Title: Chicken embryo cells: migrasomes from the collagen preparation compared with cell bodies [1-315 of 3473]

Migrasomes are vesicles that grow on retraction fibres at the rear of migrating cells and are released when the fibres snap. This comparison sets migrasomes from chicken embryo cells, isolated by the procedure the authors label 'collagen', against the remaining cell bodies. Because the two sides are different parts of the cell, broad differences in compartment content are expected.

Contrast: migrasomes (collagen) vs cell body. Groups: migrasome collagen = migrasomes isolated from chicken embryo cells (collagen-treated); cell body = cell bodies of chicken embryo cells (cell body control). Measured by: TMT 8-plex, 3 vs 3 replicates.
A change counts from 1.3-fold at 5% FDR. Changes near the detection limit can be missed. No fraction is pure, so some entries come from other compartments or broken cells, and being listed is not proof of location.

Of 6043 proteins compared, 1920 were higher and 1553 lower in “migrasome collagen” than in “cell body”.

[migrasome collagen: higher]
Uncharacterized protein (CD55) [A0A3Q2ULT8]: 9.2-fold, 3/3 agree; Hep21 protein (HEP21) [Q8AV77]: 8.7-fold, 3/3 agree; Serum paraoxonase/arylesterase 2 (PON2) [Q90952]: 7.6-fold, 3/3 agree; Uncharacterized protein (A0A3Q2UII4): 7.2-fold, 3/3 agree; Sulfate_transp domain-containing protein (SLC26A11) [A0A1D5PHL2]: 7-fold, 3/3 agree; Protein smoothened (SMO) [O42224]: 6.8-fold, 3/3 agree; Alpha-fetoprotein (AFP) [P84407]: 6.8-fold, 3/3 agree; Collectin-12 (COLEC12) [F1NIN5]: 6.6-fold, 3/3 agree; XK-related protein (XKR4) [A0A1D5NVX5]: 6.5-fold, 3/3 agree; Uncharacterized protein (TSPO2) [F1NNL8]: 6.2-fold, 3/3 agree.
Guided entry of tail-anchored proteins factor 1 (WRB) [F6R8U4]: 6.1-fold, 3/3 agree; Tolloid-like protein 1 (TLL1) [Q9DER7]: 6.1-fold, 3/3 agree; Phosphatidate cytidylyltransferase (CDS2) [A0A3Q2UID3]: 5.9-fold, 3/3 agree; MFS domain-containing protein (SLC16A10) [A0A3Q2U128]: 5.8-fold, 3/3 agree; Two pore channel 3 (TPCN3) [B8Q2V9]: 5.7-fold, 3/3 agree; Twisted gastrulation protein homolog 1 (TWSG1) [Q98T89]: 5.7-fold, 3/3 agree; Transthyretin (TTR) [A0A1I7Q422]: 5.7-fold, 3/3 agree; Uncharacterized protein (MDK) [A0A1L1RPU5]: 5.6-fold, 3/3 agree; Asp-B-Hydro_N domain-containing protein (ASPH) [A0A1D5NWS0]: 5.5-fold, 3/3 agree; 45 kDa calcium-binding protein (SDF4) [Q5ZKE5]: 5.5-fold, 3/3 agree.
Tetraspanin (TSPAN18) [A0A1D5P960]: 5.4-fold, 3/3 agree; Uncharacterized protein (MRC2) [F1NP60]: 5.3-fold, 3/3 agree; Uncharacterized protein (CKAP4) [F1P360]: 5.3-fold, 3/3 agree; GDNF domain-containing protein (GAS1) [F1NFH0]: 5.3-fold, 3/3 agree; MHC class I alpha chain 2 (BFIV21) [Q95601]: 5.3-fold, 3/3 agree; Uncharacterized protein (RBM46) [E1BV69]: 5.2-fold, 3/3 agree; Uncharacterized protein (TOR1AIP1) [A0A1D5PN56]: 5.2-fold, 3/3 agree; Dolichyl-diphosphooligosaccharide--protein glycosyltransferase subunit 2 (RPN2) [A0A1D6UPU6]: 5.1-fold, 3/3 agree; Translocation protein SEC62 (SEC62) [Q5F3A1]: 5.1-fold, 3/3 agree; Tetraspanin (TSPAN9) [A0A1D5NTU7]: 5.1-fold, 3/3 agree.
Uncharacterized protein (ADGRA2) [A0A3Q2U4I9]: 5.1-fold, 3/3 agree; NIDO domain-containing protein (LOC100857892) [A0A1D5PV66]: 5-fold, 3/3 agree; Protein FAM3C (FAM3C) [E1BWA9]: 5-fold, 3/3 agree; Integrin beta (ITGB5) [A0A1D5P560]: 5-fold, 3/3 agree; Uncharacterized protein (CD276) [A0A1L1RR39]: 5-fold, 3/3 agree; Uncharacterized protein (CANX) [A0A1D5PF08]: 5-fold, 3/3 agree; Glutathione peroxidase (GPX8) [R4GGB2]: 5-fold, 3/3 agree; Post-GPI attachment to proteins factor 3 (PGAP3) [H9L1M1]: 4.9-fold, 3/3 agree; Neural cell adhesion molecule 1 (NCAM1) [A0A1D5PQ40]: 4.9-fold, 3/3 agree; Aquaporin-1 (AQP1) [Q2MCJ7]: 4.9-fold, 3/3 agree.
Uncharacterized protein (SCARB1) [F1NAN9]: 4.9-fold, 3/3 agree; Uncharacterized protein (STAB2) [A0A3Q2UF11]: 4.9-fold, 3/3 agree; Malectin domain-containing protein (MLEC) [F1N872]: 4.9-fold, 3/3 agree; Tetraspanin (CD81) [F1NW06]: 4.9-fold, 3/3 agree; Very-long-chain (3R)-3-hydroxyacyl-CoA dehydratase (HACD2) [Q5ZII7]: 4.9-fold, 3/3 agree; Tetraspanin (TSPAN7) [F1NUH7]: 4.8-fold, 3/3 agree; Catechol O-methyltransferase (COMT) [E1BTA0]: 4.8-fold, 3/3 agree; Ig-like domain-containing protein (VSIG10L) [A0A1L1RZC3]: 4.8-fold, 3/3 agree; Uncharacterized protein (MRC1) [F1NLS1]: 4.8-fold, 3/3 agree; Neuropilin-1 (NRP1) [P79795]: 4.8-fold, 3/3 agree.
Sacchrp_dh_NADP domain-containing protein (SCCPDH) [Q5ZMK3]: 4.7-fold, 3/3 agree; Uncharacterized protein (F5) [A0A1D5P5L2]: 4.7-fold, 3/3 agree; Uncharacterized protein (CERS5) [A0A1D5NZ43]: 4.7-fold, 3/3 agree; PHB domain-containing protein (ERLIN1) [F1NJ94]: 4.7-fold, 3/3 agree; Ectonucleotide pyrophosphatase/phosphodiesterase 1 (A0A1D5PTM2): 4.7-fold, 3/3 agree; Dolichyl-diphosphooligosaccharide--protein glycosyltransferase subunit DAD1 (DAD1) [O13113]: 4.7-fold, 3/3 agree; Dolichyl-diphosphooligosaccharide--protein glycosyltransferase subunit MAGT1 (MAGT1) [F1NL85]: 4.7-fold, 3/3 agree; Lipase maturation factor (LMF1) [A0A1L1RJB1]: 4.7-fold, 3/3 agree; Low-density lipoprotein receptor-related protein 1 (LRP1) [P98157]: 4.7-fold, 3/3 agree; Fibrinogen C-terminal domain-containing protein (FGG) [E1BV78]: 4.7-fold, 3/3 agree.
60S ribosomal protein L6 (RPL6) [Q8UWG7]: 4.7-fold, 3/3 agree; Receptor protein-tyrosine kinase (TEK) [A0A3Q2UKD3]: 4.6-fold, 3/3 agree; Metalloendopeptidase (TLL2) [A0A1D5P755]: 4.6-fold, 3/3 agree; GDT1 family protein (TMEM165) [A0A1L1RXM8]: 4.6-fold, 3/3 agree; Suppressor of tumorigenicity 7 protein homolog (ST7) [A0A1D5PS55]: 4.6-fold, 3/3 agree; Uncharacterized protein (GPM6B) [A0A1D5NYY1]: 4.6-fold, 3/3 agree; Ovomucoid (P01005): 4.6-fold, 3/3 agree; Uncharacterized protein (ERGIC1) [E1C2I3]: 4.6-fold, 3/3 agree; L-type lectin-like domain-containing protein (LMAN1L) [A0A1L1RN08]: 4.6-fold, 3/3 agree; Elongation of very long chain fatty acids protein 5 (ELOVL5) [E3VVZ8]: 4.6-fold, 3/3 agree.
Fam20C domain-containing protein (FAM20B) [F1NZJ0]: 4.5-fold, 3/3 agree; Albumin (ALB) [P19121]: 4.5-fold, 3/3 agree; Transmembrane protein 35A (TMEM35A) [A0A3Q2U1I0]: 4.5-fold, 3/3 agree; ATP-binding cassette sub-family G member 2 (ABCG2) [E1C5B1]: 4.5-fold, 3/3 agree; Uncharacterized protein (ABCB6) [A0A3Q2UP33]: 4.5-fold, 3/3 agree; ChLAMP, g11-isoform (LSAMP) [O02869]: 4.5-fold, 3/3 agree; Integrin alpha-8 (ITGA8) [F1NSA4]: 4.5-fold, 3/3 agree; Transmembrane 9 superfamily member (TM9SF2) [F1P0L2]: 4.5-fold, 3/3 agree; Integrin_alpha2 domain-containing protein (ITGA4) [A0A1D5PKL9]: 4.5-fold, 3/3 agree; Prenylcys_lyase domain-containing protein (PCYOX1) [F1NYT7]: 4.5-fold, 3/3 agree.
Sep15_SelM domain-containing protein (SELENOF) [A0A1D5PFR6]: 4.5-fold, 3/3 agree; Protein TENP (TENP) [O42273]: 4.5-fold, 3/3 agree; SERPIN domain-containing protein (SERPIND1) [A0A1D5PLZ2]: 4.4-fold, 3/3 agree; Uncharacterized protein (JAM3) [A0A3Q2UHS1]: 4.4-fold, 3/3 agree; J domain-containing protein (SEC63) [E1C0C3]: 4.4-fold, 3/3 agree; Signal sequence receptor subunit alpha (SSR1) [F1P4F4]: 4.4-fold, 3/3 agree; Dolichyl-diphosphooligosaccharide--protein glycosyltransferase 48 kDa subunit (DDOST) [F1NNS1]: 4.4-fold, 3/3 agree; Uncharacterized protein (DCUN1D3) [E1BTK1]: 4.4-fold, 3/3 agree; Uncharacterized protein (HM13) [A0A1D5PK00]: 4.4-fold, 3/3 agree; Signal peptidase complex catalytic subunit SEC11 (SEC11A) [Q5ZMQ3]: 4.4-fold, 3/3 agree.
Uncharacterized protein (KDSR) [Q5ZKZ6]: 4.4-fold, 3/3 agree; Golgi apparatus protein 1 (GLG1) [A0A1D5NTY2]: 4.4-fold, 3/3 agree; Frizzled-2 (FZD2) [Q9IA06]: 4.4-fold, 3/3 agree; GOLD domain-containing protein (TMED10) [F1NA76]: 4.4-fold, 3/3 agree; Uncharacterized protein (GOLIM4) [E1BXE0]: 4.4-fold, 3/3 agree; Uncharacterized protein (HSD17B2) [E1C6C8]: 4.4-fold, 3/3 agree; Dolichyl-diphosphooligosaccharide--protein glycosyltransferase subunit 1 (RPN1) [E1C0F1]: 4.4-fold, 3/3 agree; CLPTM1 regulator of GABA type A receptor forward trafficking (A0A3Q2U2C6): 4.3-fold, 3/3 agree; Thioredoxin domain-containing protein 14 (TMX2) [A0A1L1RNA9]: 4.3-fold, 3/3 agree; Uncharacterized protein (GGT7) [F1NXU0]: 4.3-fold, 3/3 agree.
UPAR/Ly6 domain-containing protein (A0A1D5PFW6): 4.3-fold, 3/3 agree; Uncharacterized protein (TMEM43) [E1BUH7]: 4.3-fold, 3/3 agree; Laminin subunit beta-1 (LAMB1) [F1NJ23]: 4.3-fold, 3/3 agree; Arylesterase (PON1) [F1NCU9]: 4.3-fold, 3/3 agree; GlcNAc-1-P transferase (DPAGT1) [A0A1D5PQ50]: 4.3-fold, 3/3 agree; Transmembrane emp24 domain-containing protein 5 (TMED5) [Q5ZMT4]: 4.3-fold, 3/3 agree; Protein kinase C (PRKCB) [A0A1D5PCZ1]: 4.3-fold, 3/3 agree; Ovotransferrin (TF) [E1BQC2]: 4.3-fold, 3/3 agree; Receptor protein-tyrosine kinase (EPHA3) [F1NJX6]: 4.3-fold, 3/3 agree; Annexin (ANXA6) [A0A1D5PY67]: 4.3-fold, 3/3 agree.
Uncharacterized protein (SGCD) [E1C6L7]: 4.2-fold, 3/3 agree; Mannosyltransferase (ALG12) [F1P077]: 4.2-fold, 3/3 agree; Integrin beta (ITGB1) [F1N8N7]: 4.2-fold, 3/3 agree; Transmembrane 9 superfamily member (TM9SF2L) [Q5ZLM5]: 4.2-fold, 3/3 agree; Sarcoplasmic/endoplasmic reticulum calcium ATPase 2 (ATP2A2) [Q03669]: 4.2-fold, 3/3 agree; Uncharacterized protein (RPL36A) [F1NIK4]: 4.2-fold, 3/3 agree; Uncharacterized protein (CALHM2) [E1C257]: 4.2-fold, 3/3 agree; Microsomal signal peptidase 25 kDa subunit (A0A1L1RV18): 4.2-fold, 3/3 agree; Uncharacterized protein (CYP4V2) [E1BYW5]: 4.2-fold, 3/3 agree; Receptor protein-tyrosine kinase (CSF1R) [F1N869]: 4.2-fold, 3/3 agree.
Uncharacterized protein (SMOC2) [E1C3M9]: 4.2-fold, 3/3 agree; 60S ribosomal protein L34 (RPL34) [A0A1L1S0X5]: 4.2-fold, 3/3 agree; Aspartate beta-hydroxylase (A0A1D5NXV3): 4.2-fold, 3/3 agree; Guanine nucleotide-binding protein G(i) subunit alpha-1 (GNAI1) [E1BXS2]: 4.2-fold, 3/3 agree; GRAM domain-containing protein (GRAMD3) [F1NDM3]: 4.2-fold, 3/3 agree; CD166 antigen (ALCAM) [A0A3Q2U0H3]: 4.1-fold, 3/3 agree; Uncharacterized protein (A0A3Q3A3Q2): 4.1-fold, 3/3 agree; Fibrinogen beta chain (FGB) [F1NUL9]: 4.1-fold, 3/3 agree; Uncharacterized protein (ADPGK) [F1NGR5]: 4.1-fold, 3/3 agree; Fe2OG dioxygenase domain-containing protein (P4HA3) [A0A1D5NV15]: 4.1-fold, 3/3 agree.
PHB domain-containing protein (ERLIN2) [F1NBD0]: 4.1-fold, 3/3 agree; Tapasin (TAPBP) [O73895]: 4.1-fold, 3/3 agree; Protein Wnt-2b (WNT2B) [Q98SN7]: 4.1-fold, 3/3 agree; Uncharacterized protein (GNPTAB) [A0A1D5P8V5]: 4.1-fold, 3/3 agree; Uncharacterized protein (PIGU) [E1BST8]: 4.1-fold, 3/3 agree; Histone H5 (P02259): 4.1-fold, 3/3 agree; Transmembrane 9 superfamily member (TM9SF4) [F1NVX7]: 4.1-fold, 3/3 agree; MPN domain-containing protein (EMC8) [F1N8E6]: 4.1-fold, 3/3 agree; GP-PDE domain-containing protein (GDE1) [A0A1D5PNJ4]: 4.1-fold, 3/3 agree; Anion exchange protein (SLC4A1) [A0A1D5NYL1]: 4.1-fold, 3/3 agree.
L-type lectin-like domain-containing protein (LMAN2) [A0A1D5PW25]: 4.1-fold, 3/3 agree; Platelet-derived growth factor receptor alpha (PDGFRA) [A0A1L1S0E6]: 4.1-fold, 3/3 agree; Protein-tyrosine-phosphatase (PTPRD) [A0A3Q2U9B2]: 4.1-fold, 3/3 agree; NADH-cytochrome b5 reductase (CYB5R1) [A0A1L1RLZ8]: 4-fold, 3/3 agree; Protein O-mannose kinase (POMK) [R4GJ15]: 4-fold, 3/3 agree; Adipocyte plasma membrane-associated protein (APMAP) [Q5ZIF1]: 4-fold, 3/3 agree; Uncharacterized protein (SLC39A10) [F1NP59]: 4-fold, 3/3 agree; Uncharacterized protein (CLGN) [F1NPD5]: 4-fold, 3/3 agree; Translocon-associated protein subunit beta (SSR2) [Q5ZLW9]: 4-fold, 3/3 agree; AB hydrolase-1 domain-containing protein (ABHD12B) [F1NMM5]: 4-fold, 3/3 agree.
Guanine nucleotide-binding protein G(i) subunit alpha-2 (GNAI2) [P50147]: 4-fold, 3/3 agree; Uncharacterized protein (PECAM1) [A0A3Q2UFP4]: 4-fold, 3/3 agree; Amino acid transporter (SLC1A3) [A0A3Q2U6I3]: 4-fold, 3/3 agree; Uncharacterized protein (TMEM38B) [R4GGD2]: 4-fold, 3/3 agree; CAAX prenyl protease (ZMPSTE24) [A0A1L1RJ89]: 4-fold, 3/3 agree; Lysophosphatidylserine lipase ABHD12 (ABHD12) [Q5ZIN0]: 4-fold, 3/3 agree; TGc domain-containing protein (EPB42) [E1BQZ4]: 4-fold, 3/3 agree; Uncharacterized protein (LRRC32) [F1NDB4]: 4-fold, 3/3 agree.

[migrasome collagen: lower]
Uncharacterized protein (RMDN3) [A0A3Q2U960]: 8.4-fold, 3/3 agree; Non-specific protein-tyrosine kinase (TNK2) [A0A3Q2UHM8]: 6.4-fold, 3/3 agree; Homeobox protein cut-like (CUX2) [E1BXL9]: 5.9-fold, 3/3 agree; IF rod domain-containing protein (KRT75) [A0A1D5NVU2]: 5.7-fold, 3/3 agree; Transcription factor MafF (MAFF) [Q90595]: 5.5-fold, 3/3 agree; CBF domain-containing protein (CEBPZ) [A0A1D5PEJ1]: 5.4-fold, 3/3 agree; Uncharacterized protein (LOC395381) [F1NZY2]: 5.2-fold, 3/3 agree; Microtubule-associated protein (MAP2) [A0A3Q2U4G6]: 5.2-fold, 3/3 agree; Syndecan binding protein 2 (R4GGF6): 5-fold, 3/3 agree; IF rod domain-containing protein (KRT24) [A0A1L1RWG9]: 4.9-fold, 3/3 agree; Non-histone chromosomal protein HMG-14A (P12902): 4.9-fold, 3/3 agree; High mobility group nucleosome-binding domain-containing protein 3 (HMGN3) [Q5ZIR5]: 4.9-fold, 3/3 agree; CCAAT/enhancer-binding protein beta (CEBPB) [Q05826]: 4.8-fold, 3/3 agree; Uncharacterized protein (SAFB2) [H9KZ12]: 4.7-fold, 3/3 agree; TGc domain-containing protein (TGM4) [A0A1D5P5P9]: 4.7-fold, 3/3 agree.
SERPIN domain-containing protein (SERPINB1) [A0A3Q2TTT6]: 4.7-fold, 3/3 agree; IF rod domain-containing protein (KRT17) [A0A1D5PXW6]: 4.5-fold, 3/3 agree; RRM domain-containing protein (A0A3Q2U1U6): 4.5-fold, 3/3 agree; Lamin-A (LMNA) [A0A3Q2U596]: 4.5-fold, 3/3 agree; Round spermatid basic protein 1 (F1NFM8): 4.4-fold, 3/3 agree; Pre-mRNA-splicing factor SLU7 (SLU7) [A0A1D5PX95]: 4.4-fold, 3/3 agree; Uncharacterized protein (ZNF638) [A0A3Q2UJF3]: 4.3-fold, 3/3 agree; IF rod domain-containing protein (KRT8) [A0A1L1RIW5]: 4.2-fold, 3/3 agree; Uncharacterized protein (ST3GAL5) [A0A1D5NTC7]: 4.2-fold, 3/3 agree; Uncharacterized protein (MTA3) [A0A1L1RN79]: 4.1-fold, 3/3 agree; Uncharacterized protein (THRAP3) [F1NY54]: 4.1-fold, 3/3 agree; Uncharacterized protein (BCLAF1) [A0A1D5PC74]: 4.1-fold, 3/3 agree; TRASH domain-containing protein (RSL24D1) [A0A1D5PEL2]: 4-fold, 3/3 agree; Glial fibrillary acidic protein (GFAP) [F1NE70]: 4-fold, 3/3 agree; Uncharacterized protein (HMGN1) [A0A452J860]: 4-fold, 3/3 agree.
Uncharacterized protein (ZFAND2A) [E1C3S9]: 4-fold, 3/3 agree; 3-hydroxy-3-methylglutaryl coenzyme A reductase (HMGCR) [E1C420]: 4-fold, 3/3 agree; Protein max (MAX) [P52162]: 3.9-fold, 3/3 agree; TNFR-Cys domain-containing protein (TNFRSF6B) [F1NCY6]: 3.9-fold, 3/3 agree; PKS_ER domain-containing protein (TP53I3) [F1NUE4]: 3.9-fold, 3/3 agree; Lamin-B1 (LMNB1) [F1NAM2]: 3.9-fold, 3/3 agree; Heart fatty acid binding protein (FABP3) [F1NUQ3]: 3.9-fold, 3/3 agree; 3-hydroxy-3-methylglutaryl coenzyme A synthase (HMGCS1) [A0A1D5P9U3]: 3.9-fold, 3/3 agree; High mobility group protein I-C (HMGI-C) [O73816]: 3.8-fold, 3/3 agree; Tubulin alpha-3 chain (P09642): 3.8-fold, 3/3 agree; Methyl-CpG binding protein 2 (A0A3Q2UG80): 3.8-fold, 3/3 agree; Serine/arginine-rich splicing factor 5a (SRSF5A) [A0A1D5P407]: 3.8-fold, 3/3 agree; C3H1-type domain-containing protein (ZC3H13) [E1BXC5]: 3.8-fold, 3/3 agree; SH3 domain-containing protein (DSP) [E1BWI0]: 3.8-fold, 3/3 agree; Heterogeneous nuclear ribonucleoprotein K (HNRNPKL) [A0A1D5PSI3]: 3.8-fold, 3/3 agree.
Fip1 domain-containing protein (A0A1D5PLQ2): 3.7-fold, 3/3 agree; 18S rRNA (guanine-N(7))-methyltransferase (WBSCR22) [Q5ZI10]: 3.7-fold, 3/3 agree; LisH domain-containing protein (NOLC1) [A0A1D5PUU2]: 3.7-fold, 3/3 agree; RRM domain-containing protein (RBMXL1) [F1NZD3]: 3.6-fold, 3/3 agree; Nucleoporin NUP53 (LOC107056600) [E1C8U1]: 3.6-fold, 3/3 agree; RanBD1 domain-containing protein (NUP50) [Q5F473]: 3.6-fold, 3/3 agree; High mobility group AT-hook protein 1 (HMGA1) [Q6W8X3]: 3.6-fold, 3/3 agree; RRM domain-containing protein (SRSF3) [E1C8Y9]: 3.6-fold, 3/3 agree; Uncharacterized protein (NUP153) [A0A1D5PXQ1]: 3.6-fold, 3/3 agree; Coiled-coil domain-containing protein 55 (NSRP1) [F1P283]: 3.6-fold, 3/3 agree; Female-lethal(2)D homolog (WTAP) [E1BV94]: 3.5-fold, 3/3 agree; Glutamine synthetase (GSL) [A0A1L1RZG8]: 3.5-fold, 3/3 agree; RRM domain-containing protein (SF3B6) [E1BW94]: 3.5-fold, 3/3 agree; FIP1-like 1 protein (FIP1L1) [A0A1D5PZ61]: 3.5-fold, 3/3 agree; Uncharacterized protein (CBX3) [A0A1D5PEX8]: 3.5-fold, 3/3 agree.
Uncharacterized protein (TPD52) [Q5ZHP4]: 3.5-fold, 3/3 agree; Uncharacterized protein (LAD1) [E1C667]: 3.5-fold, 3/3 agree; Uncharacterized protein (A0A3Q2U5U9): 3.5-fold, 3/3 agree; START domain-containing protein (STARD5) [F1NPH6]: 3.5-fold, 3/3 agree; IF rod domain-containing protein (KRT18) [A0A1D5PHS2]: 3.4-fold, 3/3 agree; PKS_ER domain-containing protein (LOC112529921) [A0A3Q3B2U9]: 3.4-fold, 3/3 agree; Exo-alpha-sialidase (NEU2) [A0A1D5PLC0]: 3.4-fold, 3/3 agree; Uncharacterized protein (ARID3A) [R4GGE4]: 3.4-fold, 3/3 agree; A2M domain-containing protein (A0A3Q2TX33): 3.4-fold, 3/3 agree; Uridine-cytidine kinase (UCK2) [F1NMM9]: 3.4-fold, 3/3 agree; SERPIN domain-containing protein (SERPINB2) [E1BTH3]: 3.4-fold, 3/3 agree; Heterochromatin protein 1-binding protein 3 (HP1BP3) [Q5ZM33]: 3.4-fold, 3/3 agree; Ubiquitin carboxyl-terminal hydrolase (UCH-L1) [A1IMF0]: 3.4-fold, 3/3 agree; LisH domain-containing protein (TCOF1) [F1NRG3]: 3.4-fold, 3/3 agree; IF rod domain-containing protein (KRT23) [A0A1D5PQ65]: 3.4-fold, 3/3 agree.
Uncharacterized protein (NUP54) [A0A1L1RVY5]: 3.3-fold, 3/3 agree; RRM domain-containing protein (POLDIP3) [Q5F4B6]: 3.3-fold, 3/3 agree; Pinin (PNN) [E1C2F2]: 3.3-fold, 3/3 agree; Perilipin (PLIN2) [F7BYG6]: 3.3-fold, 3/3 agree; RRM domain-containing protein (PABPN1) [A0A3Q3A2E9]: 3.3-fold, 3/3 agree; Leucine zipper transcription factor (C) [Q98944]: 3.3-fold, 3/3 agree; FHA domain-containing protein (SNIP1) [F1P3G6]: 3.3-fold, 3/3 agree; SAFB like transcription modulator (F1P1M9): 3.3-fold, 3/3 agree; Non-histone chromosomal protein HMG-17 (HMGN2) [P02314]: 3.3-fold, 3/3 agree; Vimentin (VIM) [F1NJ08]: 3.3-fold, 3/3 agree; DEAD box protein 5 (DDX5) [A0A3S5ZPN3]: 3.3-fold, 3/3 agree; IF rod domain-containing protein (KRT7) [A0A1D5PQN5]: 3.2-fold, 3/3 agree; Uncharacterized protein (IK) [Q5ZHM2]: 3.2-fold, 3/3 agree; Ribonucloprotein (F1NII6): 3.2-fold, 3/3 agree; Sulfotransferase (SULT1B) [F1NMA3]: 3.2-fold, 3/3 agree.
6-phosphofructo-2-kinase (PFKFB3) [A0A1D5PKG3]: 3.2-fold, 3/3 agree; Desmin (DES) [P02542]: 3.2-fold, 3/3 agree; Heterochromatin-associated protein MENT (SERPINB10) [O73790]: 3.2-fold, 3/3 agree; Uncharacterized protein (SRSF6) [A0A1D5P892]: 3.2-fold, 3/3 agree; Protein Churchill (CHURC1) [Q9DFZ3]: 3.2-fold, 3/3 agree; IF rod domain-containing protein (KRT13) [F1NDN5]: 3.2-fold, 3/3 agree; Uncharacterized protein (RBM15) [F1NRZ4]: 3.2-fold, 3/3 agree; S_100 domain-containing protein (S100A14) [A0A3Q2U4S3]: 3.2-fold, 3/3 agree; Nucleoplasmin domain-containing protein (NPM3) [A0A1D5PLH4]: 3.2-fold, 3/3 agree; Fos-related antigen 2 (FOSL2) [P18625]: 3.1-fold, 3/3 agree; MFS domain-containing protein (SLC2A9) [E1C8N2]: 3.1-fold, 3/3 agree; U3 small nucleolar RNA-associated protein 11 (UTP11) [E1BU24]: 3.1-fold, 3/3 agree; Carboxymethylenebutenolidase homolog (CMBL) [E1BXS8]: 3.1-fold, 3/3 agree; 18 kDa Sin3-associated polypeptide (SAP18) [F6R7D0]: 3.1-fold, 3/3 agree; SAP domain-containing protein (SARNP) [Q5ZLP5]: 3.1-fold, 3/3 agree.
Splicing factor 3a subunit 2 (SF3A2) [Q66VY4]: 3.1-fold, 3/3 agree; Collagen alpha-1(XVII) chain (COL17A1) [Q90584]: 3.1-fold, 3/3 agree; NUC153 domain-containing protein (ESF1) [A0A1D5P3E5]: 3.1-fold, 3/3 agree; FAM83 domain-containing protein (FAM83H) [A0A1D5PUM9]: 3.1-fold, 3/3 agree; HP domain-containing protein (VILL) [E1C5U6]: 3.1-fold, 3/3 agree; Cyclin-dependent kinase 2-associated protein (CDK2AP2) [A0A1D5PZD8]: 3.1-fold, 3/3 agree; RRM domain-containing protein (RNPS1) [E1BV45]: 3.1-fold, 3/3 agree; Glutathione S-transferase (Q08392): 3.1-fold, 3/3 agree; S100 calcium binding protein A4 (R4GH93): 3.1-fold, 3/3 agree; U1-type domain-containing protein (ZMAT2) [Q5ZIF6]: 3.1-fold, 3/3 agree; Heterogeneous nuclear ribonucleoprotein H1-like protein (HNRNPH2) [Q6WNG8]: 3.1-fold, 3/3 agree; Nucleolar protein 16 (NOP16) [E1C6R6]: 3.1-fold, 3/3 agree; Protein S100 (S100A16) [A0A3Q2U461]: 3.1-fold, 3/3 agree; Uncharacterized protein (CPEB2) [F1NG78]: 3.1-fold, 3/3 agree; IRF tryptophan pentad repeat domain-containing protein (IRF6) [A0A3Q2TRU7]: 3.1-fold, 3/3 agree.
CSD domain-containing protein (YBX3) [A0A1D5NWH9]: 3.1-fold, 3/3 agree; Protein S100-A6 (S100A6) [Q98953]: 3.1-fold, 3/3 agree; Uncharacterized protein (TMPRSS4) [F1N9M8]: 3-fold, 3/3 agree; Uncharacterized protein (A0A3Q2UE14): 3-fold, 3/3 agree; Uncharacterized protein (PTBP2) [A0A3Q2U7S7]: 3-fold, 3/3 agree; Uncharacterized protein (SON) [A0A3Q2TXG3]: 3-fold, 3/3 agree; Uncharacterized protein (SFPQ) [A0A1D5P8I3]: 3-fold, 3/3 agree; Uncharacterized protein (LMO7) [A0A3Q2UKD6]: 3-fold, 3/3 agree; Uncharacterized protein (CASP1) [A0A1L1RQM6]: 3-fold, 3/3 agree; Nucleolin (NCL) [P15771]: 3-fold, 3/3 agree; B box-type domain-containing protein (TRIM29) [A0A1D5P6A7]: 3-fold, 3/3 agree; Pre-mRNA-splicing factor 3 (PRPF3) [H9L3J2]: 3-fold, 3/3 agree; Protein MRP-126 (P28318): 3-fold, 3/3 agree; LRRNT domain-containing protein (PRELP) [A0A1D5PAN0]: 3-fold, 3/3 agree; RNA binding protein fox-1 homolog 1 (RBFOX1) [A0A3Q2UC20]: 3-fold, 3/3 agree.
Uncharacterized protein (SP6) [A0A3Q2UJF8]: 3-fold, 3/3 agree; Uncharacterized protein (DAZAP1) [A0A1L1RSP5]: 3-fold, 3/3 agree; Tubulin alpha chain (TUBA4B) [F1NW97]: 3-fold, 3/3 agree; SAP domain-containing protein (LOC112530285) [A0A3Q2UCQ1]: 3-fold, 3/3 agree; Uncharacterized protein (PRCC) [A0A1D5PXQ6]: 2.9-fold, 3/3 agree; WD_REPEATS_REGION domain-containing protein (PRPF4) [F1NNQ9]: 2.9-fold, 3/3 agree; Nucleophosmin (NPM1) [F1NVA4]: 2.9-fold, 3/3 agree; Calmodulin (CALML3) [F1P596]: 2.9-fold, 3/3 agree; TPR_REGION domain-containing protein (TOMM70) [F1NNH9]: 2.9-fold, 3/3 agree; Arginine and glutamate-rich protein 1 (ARGLU1) [Q5ZL35]: 2.9-fold, 3/3 agree; Uncharacterized protein (POF1B) [F1NHK2]: 2.9-fold, 3/3 agree; Gallinacin-1 (GAL1) [P46156]: 2.9-fold, 3/3 agree; HMG box domain-containing protein (SMARCE1) [F1NCC9]: 2.9-fold, 3/3 agree; Uncharacterized protein (NONO) [Q5ZIZ5]: 2.9-fold, 3/3 agree; Hematopoietic prostaglandin D synthase (HPGDS) [O73888]: 2.9-fold, 3/3 agree.
Uncharacterized protein (LOC107050990) [A0A3Q3A7W7]: 2.9-fold, 3/3 agree; Fatty acid-binding protein, brain (FABP7) [Q05423]: 2.9-fold, 3/3 agree; Uncharacterized protein (GATD3AL2) [E1C2F4]: 2.9-fold, 3/3 agree; Transcription factor-like 1 (VPS72) [H9KYW9]: 2.9-fold, 3/3 agree; RRM domain-containing protein (ALYREF) [E1C2L5]: 2.9-fold, 3/3 agree; Uncharacterized protein (SNRPB2) [R4GH36]: 2.9-fold, 3/3 agree; Secretogranin II (SCG2) [A0A1D5NUV0]: 2.9-fold, 3/3 agree.

Proteins higher in migrasomes include the GPI-anchored CD55 and GAS1, tetraspanin 18, and many endoplasmic reticulum and secretory-pathway proteins (RPN2, SEC62, SDF4, ASPH). Those lower are largely nuclear, such as HMGN3, lamin A, CEBPB and the splicing factor SLU7, as expected for fragments that leave the nucleus behind. Alpha-fetoprotein and transthyretin are embryonic plasma proteins that may have co-purified from extracellular fluid.